## TG 16:0_18:2_18:3;O

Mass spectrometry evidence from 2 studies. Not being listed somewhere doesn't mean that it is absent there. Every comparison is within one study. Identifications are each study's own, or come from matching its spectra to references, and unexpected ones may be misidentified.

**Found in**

- stool (Homo sapiens)  1 study
- blood plasma (Rattus norvegicus)  1 study

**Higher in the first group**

- after meal vs before meal, control low-fat diet, in blood plasma of rats fed a low-fat control diet: 1.9-fold (n=10)
- after meal vs before meal, high-fat diet, in blood plasma of rats fed a high-fat diet: 2.7-fold (n=10)